Title: Saccharomyces cerevisiae Putative acetyltransferase YJL218W (YJL218W) [P40892]

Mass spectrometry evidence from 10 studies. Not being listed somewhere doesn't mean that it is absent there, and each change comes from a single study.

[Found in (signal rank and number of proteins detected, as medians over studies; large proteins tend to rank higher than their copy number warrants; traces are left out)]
meiotic cells [#1600 of 2600 (1 study)]
cultured cells [#2100 of 3900 (8 studies, middle half 1600 to 2400)]

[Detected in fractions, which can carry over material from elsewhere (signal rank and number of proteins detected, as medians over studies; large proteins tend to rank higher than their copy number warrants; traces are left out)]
cultured cells, insoluble fraction [#970 of 3300 (1 study)]

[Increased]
clarified lysate of Saccharomyces cerevisiae BY4742 cells from log-phase culture | desiccated and rehydrated soluble fraction vs total lysate | 2.3-fold (n=3)

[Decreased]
Saccharomyces cerevisiae cells | 2 h recovery vs YPE growth, wild type | 1.5-fold (n=3)